## CRYBG3 – Very large A-kinase anchor protein in Homo sapiens [Q68DQ2] (entries 1 to 154 of 308)

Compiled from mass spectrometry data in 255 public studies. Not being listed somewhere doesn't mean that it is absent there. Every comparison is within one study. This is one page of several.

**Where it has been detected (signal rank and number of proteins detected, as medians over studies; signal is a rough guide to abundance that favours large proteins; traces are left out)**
- testis | rank 70 of 5700 (1 study)
- LM2 cells | rank 540 of 7400 (1 study)
- D283 Med cells | rank 760 of 9600 (1 study)
- hCMEC/D3 cells | rank 480 of 3200 (1 study)
- fibroblasts (Homo sapiens with Murine respirovirus) | rank 820 of 7300 (1 study)
- KBM-7 cells | rank 850 of 7500 (1 study)
- soleus muscle | rank 880 of 5800 (1 study)
- MRC-5 cells | rank 940 of 5900 (1 study)
- THP-1 macrophages (Homo sapiens with Vaccinia virus) | rank 1100 of 7200 (1 study)
- MRC-5 cells (Homo sapiens with Simian adenovirus Y25 with Severe acute respiratory syndrome coronavirus 2) | rank 1100 of 5900 (1 study)
- K029A cells | rank 1200 of 6600 (1 study)
- kidney tubular epithelial cells | rank 1600 of 9200 (1 study)
- NB1 cells | rank 1600 of 8300 (2 studies, 250 to 3000)
- urothelial cells (Homo sapiens with BK polyomavirus) | rank 1600 of 7500 (1 study)
- A549-ACE2 cells (Homo sapiens with Severe acute respiratory syndrome-related coronavirus) | rank 1500 of 5700 (1 study)
- urothelial cells | rank 1700 of 7500 (1 study)
- HFFF-TERT fibroblasts (Homo sapiens with human cytomegalovirus) | rank 1500 of 5800 (1 study)
- HFFF-TERT fibroblasts (Homo sapiens with Human betaherpesvirus 5) | rank 1700 of 7000 (2 studies, 1200 to 2200)
- cultured breast cell line | rank 1800 of 6900 (1 study)
- iPSC-derived retinal pigment epithelium | rank 1800 of 7600 (1 study)
- renal proximal tubular epithelial cells | rank 1800 of 7500 (1 study)
- renal proximal tubular epithelial cells (Homo sapiens with BK polyomavirus) | rank 1900 of 7500 (1 study)
- 22Rv1 cells | rank 1800 of 6600 (2 studies, 170 to 3400)
- BT-20 cells | rank 2000 of 8100 (1 study)
- THP-1 macrophages | rank 1800 of 6300 (2 studies, 940 to 2700)
- fibroblasts (Homo sapiens with human cytomegalovirus) | rank 1800 of 6600 (1 study)
- U937 cells | rank 1600 of 5200 (2 studies, 1600 to 1700)
- TIG-3 cells | rank 1900 of 6700 (1 study)
- mesangial cells | rank 2000 of 6800 (1 study)
- HFFF-TERT fibroblasts | rank 2000 of 6900 (2 studies, 1400 to 2600)
- HFFF-TERT fibroblasts (Homo sapiens with Vaccinia virus) | rank 2000 of 6900 (2 studies, 1400 to 2700)
- sperm | rank 1700 of 4500 (4 studies, 940 to 1900)
- 1321N1 cells | rank 2600 of 11000 (1 study)
- NCI-H929 cells | rank 2400 of 8500 (1 study)
- OVCAR-8 cells | rank 2100 of 6000 (1 study)
- HaCaT cells (Homo sapiens with Human alphaherpesvirus 1) | rank 2000 of 5800 (1 study)
- A549-ACE2 cells (Homo sapiens with Severe acute respiratory syndrome coronavirus 2) | rank 2100 of 6000 (2 studies, 1300 to 2800)
- A549 cells (Homo sapiens with Simian adenovirus Y25 with Severe acute respiratory syndrome coronavirus 2) | rank 2200 of 6400 (1 study)
- BT-549 cells | rank 2400 of 7500 (1 study)
- mesenchymal stem cells | rank 2300 of 6900 (2 studies, 1000 to 3600)
- A549-ACE2 cells | rank 2100 of 6000 (2 studies, 1300 to 3000)
- HFFF2 cells | rank 2300 of 6700 (1 study)
- HFFF2 cells (Homo sapiens with Human betaherpesvirus 5) | rank 2300 of 6800 (1 study)
- LS174T cells | rank 2200 of 6000 (1 study)
- Hs 578T cells | rank 2200 of 5500 (1 study)
- U2OS cells | rank 2600 of 7700 (6 studies, 2100 to 4600)
- 1BR3-hTERT cells | rank 2600 of 7400 (1 study)
- SK-MEL-28 cells | rank 3100 of 11000 (1 study)
- lung | rank 2900 of 8800 (3 studies, 2800 to 6000)
- head and neck squamous cell carcinoma tumor | rank 3000 of 9200 (1 study)
- MDA-MB-231 cells | rank 2500 of 6400 (7 studies, 920 to 4800)
- ovarian clear cell carcinoma cells | rank 2400 of 6100 (1 study)
- Merkel cell carcinoma xenograft tumor (Homo sapiens with Mus musculus) | rank 3200 of 11000 (1 study)
- JJN-3 cells | rank 2900 of 8400 (1 study)
- MDA-MB-468 cells | rank 3300 of 11000 (1 study)
- bone marrow plasma cells | rank 2500 of 5900 (1 study)
- heart left ventricle | rank 1800 of 3100 (3 studies, 300 to 3100)
- granulosa cells | rank 2500 of 5700 (1 study)
- cervical squamous cell carcinoma cells | rank 2700 of 6300 (1 study)
- aortic smooth muscle cells | rank 2400 of 5300 (1 study)
- MM.1S cells | rank 2900 of 7600 (2 studies, 1800 to 4100)
- T-REx-293 cells | rank 3200 of 8900 (1 study)
- PANC-1 cells | rank 2900 of 7200 (4 studies, 1300 to 4400)
- hTERT RPE-1 cells | rank 3000 of 7800 (2 studies, 1800 to 4300)
- HT-29 cells | rank 3100 of 8300 (4 studies, 1300 to 5600)
- osteosarcoma cells | rank 2900 of 7100 (1 study)
- LS180 cells | rank 3600 of 11000 (1 study)
- organotypic epidermis | rank 2900 of 6700 (1 study)
- giant cell tumor of bone cells | rank 2900 of 7000 (1 study)
- LGG275 astrocytoma cells | rank 2600 of 5300 (1 study)
- esophagus | rank 2700 of 6000 (1 study)
- bone marrow mesenchymal stem cells | rank 3000 of 7100 (1 study)
- ARPE-19 cells | rank 3300 of 8300 (1 study)
- RKO cells | rank 3100 of 7100 (4 studies, 920 to 4200)
- HaCaT cells | rank 3300 of 8400 (3 studies, 2000 to 4700)
- cancer-associated fibroblasts | rank 3100 of 6700 (2 studies, 2700 to 3500)
- SCaBER cells | rank 2800 of 5400 (1 study)
- colon | rank 2600 of 4800 (1 study)
- pleura | rank 2900 of 5500 (1 study)
- pancreatic tumor | rank 3500 of 8200 (2 studies, 2800 to 4300)
- RCC4 cells | rank 3100 of 6300 (1 study)
- SW1463 cells | rank 3600 of 8600 (1 study)
- osteoblasts | rank 3300 of 7100 (1 study)
- A431 cells | rank 3500 of 8000 (2 studies, 3500 to 3600)
- PeTa cells | rank 2400 of 3700 (1 study)
- cerebral organoids | rank 2800 of 4800 (2 studies, 1700 to 3800)
- SNU-C5 cells (Homo sapiens with Escherichia coli) | rank 3800 of 9100 (1 study)
- A549 cells (Homo sapiens with Influenza A virus) | rank 3700 of 8600 (3 studies)
- medulloblastoma | rank 3600 of 7700 (2 studies, 1900 to 5300)
- dermal fibroblasts | rank 3600 of 7500 (2 studies, 1500 to 5700)
- WaGa cells (Homo sapiens with Merkel cell polyomavirus) | rank 2700 of 4200 (1 study)
- SNU-C5 cells | rank 3700 of 8000 (1 study)
- kidney | rank 3300 of 6400 (1 study)
- Huh7 cells | rank 4200 of 9800 (3 studies, 3800 to 6400)
- iPSC-derived astrocytes (Homo sapiens with JC polyomavirus) | rank 3700 of 7600 (1 study)
- Panc 10.05 cells | rank 3200 of 5500 (1 study)
- iPSC-derived microglia | rank 3500 of 6500 (1 study)
- BLM cells | rank 3800 of 7700 (1 study)
- HCT116 cells | rank 4000 of 8300 (6 studies, 2700 to 4800)
- MD55A3 cells | rank 3900 of 7700 (1 study)
- EA.hy926 cells | rank 3900 of 7900 (2 studies, 3100 to 4700)
- NCI-H1975 cells | rank 4000 of 7900 (1 study)
- synovial membrane | rank 3700 of 7000 (1 study)
- A-498 cells | rank 3900 of 7400 (1 study)
- HEK293 cells | rank 4100 of 8200 (10 studies, middle half 3700 to 4400)
- HT-1080 cells | rank 4200 of 8500 (2 studies, 3600 to 4800)
- U-87 MG cells | rank 4100 of 7900 (2 studies, 3900 to 4200)
- DAOY cells | rank 3800 of 7000 (1 study)
- PC-3 cells | rank 4000 of 7500 (5 studies, 2700 to 4900)
- COR-L24 cells | rank 4300 of 8500 (1 study)
- WM239A cells | rank 4000 of 7200 (1 study)
- SK-OV-3 cells | rank 3300 of 4800 (1 study)
- dermal microvascular endothelial cells | rank 3800 of 6700 (2 studies, 3100 to 4600)
- glioma stem cells | rank 4400 of 8500 (2 studies, 4200 to 4600)
- A549 cells | rank 4100 of 7500 (11 studies, middle half 3400 to 4600)
- MIA PaCa-2 cells | rank 4200 of 7700 (2 studies, 4100 to 4300)
- colon organoids | rank 4000 of 6800 (1 study)
- stem cell-derived cerebral organoids | rank 3600 of 5600 (1 study)
- GAMG cells | rank 4000 of 6600 (1 study)
- cancer cell lines | rank 4100 of 6900 (2 studies, 3600 to 4600)
- KYSE-270 cells | rank 4400 of 8300 (1 study)
- H441 cells | rank 4300 of 7700 (2 studies, 4100 to 4500)
- HEK293 Flp-In cells | rank 4500 of 8400 (1 study)
- DLD-1 cells | rank 4400 of 7800 (4 studies, 1400 to 4400)
- lentoid bodies | rank 4600 of 8700 (1 study)
- LNCaP AI cells | rank 4100 of 6700 (1 study)
- iPSC-derived macrophages | rank 4300 of 7200 (2 studies, 3700 to 4900)
- skin | rank 3700 of 5400 (1 study)
- retinal pigment epithelium | rank 4200 of 7100 (1 study)
- induced neurons | rank 4500 of 7800 (2 studies, 2100 to 6800)
- LPS141 cells | rank 4600 of 8200 (1 study)
- RC-K8 cells | rank 4500 of 7800 (1 study)
- colon goblet cells | rank 4200 of 6800 (1 study)
- iPSC-derived neuronal cells | rank 4500 of 7600 (1 study)
- SKOV3-IP1 cells | rank 4100 of 6300 (1 study)
- cholangiocytes | rank 4500 of 7500 (1 study)
- SK-MEL-147 cells | rank 4700 of 8000 (1 study)
- embryonic stem cells | rank 5100 of 9300 (2 studies, 4100 to 6000)
- 2-cell embryo | rank 4100 of 6100 (1 study)
- SU.86.86 cells | rank 4700 of 7900 (1 study)
- HUVEC-CS cells | rank 4100 of 5900 (1 study)
- SH-SY5Y cells | rank 5100 of 9000 (4 studies, 1700 to 5900)
- HEK293T cells | rank 4700 of 7700 (8 studies, middle half 3400 to 5100)
- HMC3 cells | rank 4900 of 8200 (1 study)
- metastatic pancreatic ductal adenocarcinoma tumor | rank 4500 of 7000 (1 study)
- embryoid bodies | rank 5300 of 9500 (1 study)
- pericytes (Homo sapiens with Severe acute respiratory syndrome coronavirus 2) | rank 4400 of 6500 (1 study)
- pericytes (Homo sapiens with Human immunodeficiency virus 1 with Severe acute respiratory syndrome coronavirus 2) | rank 4400 of 6500 (1 study)
- endothelial colony forming cells | rank 5100 of 8300 (1 study)
- umbilical vein endothelial cells | rank 4500 of 6500 (1 study)
- SK-MEL-2 cells | rank 5000 of 8000 (1 study)
- HepG2 cells | rank 5000 of 8200 (6 studies, 230 to 6400)
- KCNR cells | rank 5300 of 8700 (1 study)
- cultured cancer cells | rank 5200 of 8300 (1 study)